## 5573990 (NADH dehydrogenase [ubiquinone] iron-sulfur protein 3, mitochondrial) in Aedes aegypti

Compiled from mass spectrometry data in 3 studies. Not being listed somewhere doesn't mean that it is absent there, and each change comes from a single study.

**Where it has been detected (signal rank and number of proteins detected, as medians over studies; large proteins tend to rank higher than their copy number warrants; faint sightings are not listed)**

- adult female; rank 200 of 450 (1 study)
- testis (Aedes aegypti with Wolbachia pipientis); rank 460 of 2400 (1 study)
- larva; rank 330 of 860 (1 study)
- Aag-2 cells (Aedes aegypti with Chikungunya virus); rank 710 of 1300 (1 study)
- Aag-2 cells; rank 800 of 1400 (1 study)